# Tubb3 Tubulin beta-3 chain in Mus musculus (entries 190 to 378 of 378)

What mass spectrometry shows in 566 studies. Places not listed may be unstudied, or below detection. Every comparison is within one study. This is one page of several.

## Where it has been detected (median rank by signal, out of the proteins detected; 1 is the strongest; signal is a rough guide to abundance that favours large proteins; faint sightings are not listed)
* fibroblasts: #3500 of 7900 (1 study)
* calvaria: #2700 of 4600 (1 study)
* thymus: #2400 of 3500 (1 study)
* primary myoblasts: #2900 of 5000 (2 studies, 2100 to 3600)
* diaphragm: #3200 of 6100 (1 study)
* alveolar macrophages: #2600 of 4000 (1 study)
* LM3 cells: #3100 of 5800 (1 study)
* lung: #3500 of 7100 (6 studies, 200 to 5800)
* embryo: #3000 of 5400 (2 studies, 2700 to 3400)
* LLC cells: #3100 of 5500 (1 study)
* small cell lung cancer cells: #3200 of 5700 (1 study)
* peritoneal macrophages: #3500 of 6800 (1 study)
* immortalized macrophages: #3000 of 4900 (1 study)
* intestinal organoids: #3000 of 4600 (1 study)
* pancreas: #3800 of 7000 (3 studies, 95 to 5100)
* adipose tissue: #3800 of 6500 (1 study)
* right atrium: #3600 of 5500 (2 studies, 3500 to 3600)
* spermatocytes: #4100 of 7000 (1 study)
* MEF cells: #3600 of 5100 (1 study)
* spermatogonia: #4400 of 7300 (1 study)
* blood progenitor cells: #4700 of 8300 (1 study)
* cultured microglia: #4600 of 7000 (1 study)

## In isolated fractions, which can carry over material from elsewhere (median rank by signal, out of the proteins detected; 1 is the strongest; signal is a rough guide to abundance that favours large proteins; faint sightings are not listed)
* cerebral cortex, cytosol: #2 of 8200 (1 study)
* cerebral cortex, synaptosomes: #4 of 8100 (1 study)
* hippocampus, cytosol: #4 of 7800 (1 study)
* brain and spinal cord, myelin: #5 of 4400 (1 study)
* striatum, synaptosomes: #19 of 7800 (1 study)
* Melan-A cells, extracellular vesicles: #15 of 830 (1 study)
* inferior colliculus, synaptosome-enriched P2 fraction: #37 of 4700 (1 study)
* frontal cortex, synaptosomes: #42 of 3000 (1 study)
* hippocampus, soluble fraction: #33 of 1500 (1 study)
* sciatic nerve, myelin: #28 of 1000 (1 study)
* spinal cord, insoluble fraction: #55 of 3800 (1 study)
* B16-F10 cells, extracellular vesicles: #44 of 1300 (1 study)
* brain, amyloid plaques: #30 of 610 (1 study)
* cortical neurons, axons: #42 of 1100 (1 study)
* cultured cancer cell lines, extracellular vesicles: #46 of 1400 (1 study)
* cortical neuron neurites, neurites: #84 of 4500 (1 study)
* retina, membranes: #72 of 2600 (2 studies, 50 to 95)
* synaptosomes: #74 of 2300 (2 studies, 66 to 82)
* cortical neuron soma, soma: #120 of 5800 (1 study)
* tail tendon, soluble fraction: #100 of 2600 (1 study)
* gastrocnemius muscle, soluble fraction: #130 of 4300 (1 study)
* brain, membranes: #130 of 3900 (3 studies, 13 to 240)
* hippocampus, plaque penumbra 1: #45 of 360 (1 study)
* hippocampus, FACS-sorted mossy fiber synaptosomes: #130 of 2400 (1 study)
* brain, synaptoneurosomes: #180 of 4300 (1 study)
* tail tendon, high salt/SDS extract: #93 of 1100 (1 study)
* hippocampus, senile plaques: #44 of 250 (1 study)
* hippocampus, plaque penumbra 2: #59 of 440 (1 study)
* macrophages, ribosomes: #110 of 1400 (1 study)
* prefrontal cortex, synaptic membranes: #160 of 3100 (1 study)
* brain, extracellular vesicles: #110 of 1300 (5 studies, 11 to 180)
* brain, synaptosomes: #140 of 1800 (1 study)
* striatum, synaptic membranes: #180 of 2700 (2 studies, 140 to 210)
* hippocampus, synaptic membranes: #190 of 2900 (1 study)
* striatum synaptosomes, synaptosomes: #180 of 2500 (1 study)
* brain, mitochondria: #180 of 2400 (3 studies, 140 to 270)
* cortical neurons, membranes: #160 of 1900 (1 study)
* forebrain, integral membranes: #160 of 1900 (1 study)
* cerebellar neurons, axons: #130 of 1100 (1 study)
* Neuro-2a cells, soluble fraction: #140 of 1300 (1 study)
* brain, myelin: #110 of 790 (4 studies, 89 to 280)
* MIN6 cells, extracellular vesicles: #130 of 1100 (1 study)
* brain, ribosomes: #86 of 340 (1 study)
* TKE2 cells, extracellular vesicles: #160 of 1200 (1 study)
* cerebral cortex, synaptoneurosomes: #370 of 5500 (2 studies, 340 to 400)
* brown adipose tissue, mitochondria: #330 of 4300 (1 study)
* hippocampus, synaptosomes: #280 of 3100 (5 studies, 6 to 510)
* brain, nucleus: #280 of 3100 (1 study)
* cortical cultures, culture medium: #260 of 2500 (1 study)
* cerebellum, synaptic membranes: #290 of 3000 (1 study)
* retina photoreceptor segments, photoreceptor segments: #290 of 3000 (1 study)
* striatum, extracellular vesicles: #160 of 790 (1 study)
* cortical cultures, culture medium (Mus musculus with Human alphaherpesvirus 1): #300 of 2600 (1 study)
* brain, pericentric heterochromatin: #350 of 2800 (1 study)
* C2C12 cells, cytoplasm: #570 of 6900 (1 study)
* brain, peptide fraction (molecular weight cut-off filtrate): #180 of 680 (1 study)
* retina outer nuclear layer, outer nuclear layer: #390 of 3200 (1 study)
* liver, nuclear extract: #590 of 6500 (1 study)
* striatum, crude synaptosomes: #230 of 830 (1 study)
* hippocampus, P2 membrane fraction: #450 of 2900 (1 study)
* lung, nuclear extract: #730 of 7400 (1 study)
* C2C12 cells, nucleus: #670 of 5800 (1 study)
* forebrain excitatory neurons, nucleus: #420 of 2100 (1 study)
* kidney, nuclear extract: #800 of 7200 (1 study)
* cerebral cortex, synaptic fraction: #460 of 1700 (1 study)
* stem cells, chromatin: #820 of 4600 (1 study)
* embryonic fibroblasts, cytoplasm: #590 of 2000 (1 study)
* SCLC cells, extracellular vesicles: #640 of 2300 (1 study)
* gonadal white adipocytes, culture medium: #1400 of 6900 (1 study)
* heart left ventricle, soluble fraction: #1600 of 5500 (1 study)
* bone marrow, cytoplasm: #1900 of 7300 (1 study)

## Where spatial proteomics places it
* actin-binding proteins: cortical neurons, primary neurons
* cytosol: E14TG2a cells

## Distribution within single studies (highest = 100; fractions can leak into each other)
* brain 100, liver 11, kidney 8
* morula 100, late 2-cell embryo 99, 8-cell embryo 97, 4-cell embryo 95, down to blastocyst 45
* microglia 100, cultured microglia 31, BV-2 cells 5
* brain 100, liver 14, kidney 13
* brain 100, heart 7, subcutaneous white adipose tissue 5, skeletal muscle 4, down to kidney 1
* fractions of neural stem cells: cytosol 100, whole 56, nucleus 10

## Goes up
* high-fat diet vs normal chow diet [aorta arch of adult male Ldlr-/- mice]: 3.3× (n=5)
* leukemia with heterozygous mutant IL7R vs control pro/pre-B cells [sorted CD45-intermediate B220-intermediate IgM-negative pro- and pre-B cell precursors from bone marrow of mice]: quantified only in IL7R het leukemia (n=3)
* leukemia with homozygous mutant IL7R vs control pro/pre-B cells [sorted CD45-intermediate B220-intermediate IgM-negative pro- and pre-B cell precursors from bone marrow of mice]: quantified only in IL7R hom leukemia (n=3)
* K3 tauopathy transgenic vs wild type, both vehicle-treated [brain hemispheres of mice]: 1.3× (n=4)
* CD3/CD28 stimulation for 48 h vs not stimulated, Foxk1 knockout [CD8+ T cells from wild-type mice]: 2.4× (n=4)
* day 3 vs day 0 of reprogramming, wild-type [mouse embryonic fibroblasts and early iPSC colonies during reprogramming with Yamanaka factors]: 3.1× (n=3)
* day 3 vs day 0 of reprogramming, CYLD-deficient [mouse embryonic fibroblasts and early iPSC colonies during reprogramming with Yamanaka factors]: 2.9× (n=3)
* 2iL to serum/LIF for 7 days vs 2iL [mouse E14Tg2a embryonic stem cells]: 2× (n=3)
* 8 weeks high-fat diet vs 8 weeks regular chow [epididymal visceral white adipose tissue of mice]: 5.1× (n=5)
* 4 weeks high-fat diet then 4 weeks chow vs 8 weeks regular chow [epididymal visceral white adipose tissue of mice]: 4.3× (n=5)
* AAV wild-type Rbm20 vs PBS, in wild-type mice [hearts of mice]: 1.4× (n=4)
* Rbm20 R636Q knock-in vs wild type [NP-40 soluble fraction of left ventricles of 14-17 week old mice]: 1.3× (n=6)
* differentiated enterocyte-like state (Wnt inhibition with IWP-2) vs crypt-like state (Wnt stimulation with CHIR99021) [mini-gut organoids grown from mouse Lgr5+ intestinal stem cells in Matrigel]: 1.8× (n=3)
* 4 weeks vs 1 week of age [kidney of C57BL/6J mice]: 3× (n=10)
* Apc/Smad4 intestinal cancer cachexia vs wild-type littermates, females [liver of C57BL/6N-background mice]: 1.3× (n=2)
* advanced NASH (fibrotic) vs normal [liver of mice]: 1.7× (n=8)
* RNF185 shRNA knockdown vs empty pLKO vector control [mouse prostate cancer MPC3 cells]: 2.3× (n=3)
* E15.5 vs E14 [neocortex lysate of CD-1 mice]: 2.4× (n=3)
* E17 vs E15.5 [polysome fraction from neocortex of CD-1 mice]: 1.9× (n=3)
* valinomycin with oleic acid vs valinomycin alone [mouse NIH-3T3 fibroblasts]: 5× (n=3)
* postnatal day 5 vs day 2 [oocytes isolated from mouse ovaries]: 3.8× (n=6)
* postnatal day 10 vs day 5 [oocytes isolated from mouse ovaries]: 1.6× (n=6)
* ERK inhibitor (24 h) vs DMSO [primary myoblasts isolated from mouse gastrocnemius muscle and expanded in culture]: 3.9× (n=3)
* Pkp2 conditional knockout vs control [right ventricle of mice]: 1.5× (n=5)
* round spermatids vs late diplotene spermatocytes [sorted male germ cells from mouse testis]: 2.2× (n=3)
* zygotene vs leptotene spermatocytes [sorted male germ cells from mouse testis]: 1.7× (n=3)
* early diplotene vs late pachytene spermatocytes [sorted male germ cells from mouse testis]: 2.1× (n=3)
* smooth muscle-specific LRP1 knockout vs wild type [superior mesenteric artery of 14-week-old mice]: 3.6× (n=4)

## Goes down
* activated vs naive [primary B cells from mouse lymph nodes]: quantified only in Naive (n=3)
* blastocyst vs full-grown oocyte [blastocysts from C57BL/6J female x PWK/PhJ male mice, cultured in vitro from 8-cell embryos vs full-grown oocytes of C57BL/6J female mice]: 1.5× (n=2)
* mTOR inhibitor (2 days) vs normal E4.5 [single pre-implantation mouse embryos]: 1.6× (n=5)
* mTOR inhibitor (5 days) vs normal E4.5 [single pre-implantation mouse embryos]: 2.2× (n=4)
* amyloid plaques of APPPS1-21 mice vs regions of non-transgenic littermates [laser-microdissected brain tissue regions of mice]: 1.6× (n=6)
* Zbed6 knockout vs wild type [C2C12 mouse myoblast cells]: 10×
* EGF + bFGF vs bFGF alone (10-day culture) [astrocytes cultured from postnatal cerebral cortex of C57BL/6J mice]: 2.1× (n=4)
* actinomycin D vs DMSO in anti-CD3-stimulated cells (4 h) [in vitro-differentiated OT-I effector cytotoxic T lymphocytes from mouse splenocytes]: 2.8× (n=4)
* CYLD-deficient vs wild-type, day 4 of reprogramming [mouse embryonic fibroblasts and early iPSC colonies during reprogramming with Yamanaka factors]: 2.4× (n=3)
* Clpp knockout vs control, both with non-targeting siRNA [immortalized mouse embryonic fibroblasts]: quantified only in control (n=3)
* Clpp knockout plus Lonp1 knockdown vs control [immortalized mouse embryonic fibroblasts]: quantified only in control (n=3)
* 48 h of epiblast-like cell induction vs untreated [mouse embryonic stem cells (E14TG2a) differentiated towards epiblast-like cells]: 2.4× (n=4)
* 72 h of epiblast-like cell induction vs untreated [mouse embryonic stem cells (E14TG2a) differentiated towards epiblast-like cells]: 2× (n=4)
* CHIR99021 only (PD0325901 withdrawn) for 1 day vs 2iL [mouse E14Tg2a embryonic stem cells]: 1.9× (n=3)
* CHIR99021 only (PD0325901 withdrawn) for 3 days vs 2iL [mouse E14Tg2a embryonic stem cells]: 3× (n=3)
* epiblast-like cells (48 h differentiation) vs naive embryonic stem cells, both wild type [epiblast-like cells differentiated for 48 h from mouse J1 embryonic stem cells vs naive mouse J1 embryonic stem cells cultured in 2i/LIF]: 1.7× (n=3)
* 96 h vs 0 h [mouse embryonic stem cell-derived gastruloids]: 2.3× (n=3)
* 120 h vs 0 h [mouse embryonic stem cell-derived gastruloids]: 1.9× (n=3)
* cisplatin-treated alveolar lesions vs vehicle-treated central lesions [microdissected small cell lung cancer tumor areas from formalin-fixed lungs of RPF genetically engineered mice]: 2.3× (n=3)
* osmotic stress (sucrose 450 mosm/L, 24 h) vs control medium, both mock transfected [mouse embryonic fibroblast (MEF) cells]: 2.1× (n=5)
* Ndufs4 knockout vs non-targeting control [allograft tumors of mouse melanoma cells grown in C57BL/6 mice]: 1.5× (n=4)
* 4F mini-oocytes (day 21) vs in vivo fully grown oocytes [oocyte-like cells (mini-oocytes) induced in culture from mouse embryonic stem cells vs fully grown oocytes collected from ovaries of mice]: 14× (n=3)
* 8F mini-oocytes (day 21) vs in vivo fully grown oocytes [oocyte-like cells (mini-oocytes) induced in culture from mouse embryonic stem cells vs fully grown oocytes collected from ovaries of mice]: 11× (n=3)
* Padi6 homozygous knockout vs Padi6 heterozygous [germinal vesicle oocytes of Padi6 mutant mice]: 2.2× (n=3)
* 24 h 2D culture of primary hepatocytes vs whole liver [primary hepatocytes isolated from liver of adult male C57BL/6NTac mice and 2D-cultured vs liver of adult male C57BL/6NTac mice]: 9.7× (n=8)
* skin incision vs sham [skin of mice]: 1.6× (n=3)
* glutamatergic neuron-specific Fbxo7 knockout vs wild type [synaptic membrane fraction from striatum of mice]: 1.6× (n=3)

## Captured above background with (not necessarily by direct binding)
* anti-gephyrin antibody 3B11 pull-down vs control IgG pull-down [pull-downs with anti-gephyrin or control binders from cortex and hippocampus lysates of adult C57BL/6J mice vs pull-downs with control IgG from cortex and hippocampus lysates of adult C57BL/6J mice]: 2.6× (n=3, technical repeats)
* anti-gephyrin DARPin-hFc 27F3 pull-down vs control DARPin E3_5-hFc pull-down [pull-downs with anti-gephyrin or control binders from cortex and hippocampus lysates of adult C57BL/6J mice]: quantified only in DARPin 27F3 (n=3, technical repeats)
* anti-gephyrin DARPin-hFc 27G2 pull-down vs control DARPin E3_5-hFc pull-down [pull-downs with anti-gephyrin or control binders from cortex and hippocampus lysates of adult C57BL/6J mice]: quantified only in DARPin 27G2 (n=3, technical repeats)
* anti-14-3-3θ pull-down vs rabbit IgG pull-down in Cre control mice [anti-14-3-3θ pull-downs from cortex of 3-month-old mice vs rabbit IgG control pull-downs from cortex of 3-month-old mice]: 3.3× (n=12)
* wild-type bait pull-down vs control pull-down [affinity pull-downs from cultured mouse cells]: 3.2× (n=3)
* TBK1 pull-down vs GFP alone [affinity pull-downs from cultured mouse cells]: 2.9× (n=8)
* TUBA4A pull-down vs GFP alone [affinity pull-downs from cultured mouse cells]: 200× (n=8)
* ATG7(2) pull-down vs empty vector pull-down [anti-FLAG pull-downs from Atg7 knockout mouse embryonic fibroblasts]: 5.8× (n=3)
* anti-IgLON5 antibody-induced IgLON5 cluster proximity labeling vs control IgG labeling [primary hippocampal neurons from wild-type neonatal mice cultured to DIV12, biotinylated by antibody-guided proximity labeling]: 2.5× (n=4)
* PSD95-FLAG pull-down vs no-FLAG control [anti-FLAG pull-downs from hippocampus of P150 mice]: quantified only in P150 hippocampus WT (n=3)
* APEX2 labeling vs APEX2-negative control [streptavidin pull-downs from medial forebrain bundle of adult mice with APEX2 expressed in dopaminergic neurons]: 8.2× (n=4)
* anti-ARGLU1 pull-down vs IgG, both vehicle-treated [RIME antibody pull-downs from mouse Neuro-2a cells]: 5.5× (n=2)
* HA-FLAG-CCNF pull-down vs HA-FLAG-TBC1D7 pull-down [anti-HA pull-downs from mouse N2a cells stably expressing HA-FLAG-tagged proteins]: 4.2× (n=3)
* FLAG-Trnp1 pull-down vs untagged Trnp1 control [anti-FLAG pull-downs from nuclear extracts of mouse P19 cells expressing Trnp1]: quantified only in FLAG-Trnp1 (n=3)
* Advillin-Cre TurboID vs Cre-negative control, both given biotin water [streptavidin pull-downs from plantar paw skin of adult mice fed biotin water]: quantified only in TurboID peripheral terminals (n=9)
* anti-DDX41 pull-down from wild-type vs IgG control pull-down [anti-DDX41 or IgG immunoprecipitates from mouse retina]: 2.4× (n=4)
* APEX2 labeling vs APEX2-negative control [streptavidin pull-downs from ventral midbrain of adult mice with APEX2 expressed in dopaminergic neurons]: 13× (n=4)

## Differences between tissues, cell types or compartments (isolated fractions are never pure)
* brain capillary fraction vs whole brain lysate [Mus musculus]: 12× lower (n=4)
* isolated brain endothelial cells vs full brain tissue [Mus musculus]: 62× lower (n=4)
* GFP-positive interneurons vs GFP-negative cells, both from sham mice [Mus musculus]: 6.4× higher (n=6)
* GFP-positive interneurons vs GFP-negative cells, both sham [Mus musculus]: 8.4× higher (n=6)
* hippocampus vs cerebral cortex [Mus musculus]: 1.6× lower (n=16)
* crypt region (Paneth cell-enriched) vs smooth muscle [laser-capture microdissected regions of mouse small intestine]: 2.4× lower (n=3)
* kidney vs brain [Mus musculus]: 13× lower (n=2)
* kidney vs brain [Mus musculus]: 7.7× lower (n=2)
* Lgr5-high cells vs Lgr5-low cells [Mus musculus]: 4.4× lower (n=12)
* liver vs heart [Mus musculus mitochondria]: 2.6× higher (n=5)
* liver vs brain [Mus musculus]: 9.1× lower (n=2)
* liver vs brain [Mus musculus]: 7.4× lower (n=2)
* nucleus vs whole cell input [mouse neural stem cells]: 5.6× lower (n=4)
* nucleus vs cytosol [mouse neural stem cells]: 10× lower (n=4)
* pDC vs cDC1 [Mus musculus]: 2.5× lower (n=4)
* outer nuclear layer vs photoreceptor segments, in control mice [Mus musculus]: 1.5× lower (n=6)